**Gossypium hirsutum NADH:ubiquinone reductase (non-electrogenic) (LOC107925006)**

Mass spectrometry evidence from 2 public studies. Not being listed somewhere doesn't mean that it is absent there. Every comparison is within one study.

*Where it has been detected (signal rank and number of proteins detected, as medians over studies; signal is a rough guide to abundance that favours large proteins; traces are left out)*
mature pollen | #180 of 4400 (1 study)
pollen, binucleate microspore stage | #760 of 4500 (1 study)
pollen | #500 of 810 (1 study)
pollen, tetrad stage | #2600 of 4400 (1 study)
pollen, uninucleate microspore stage | #2700 of 4400 (1 study)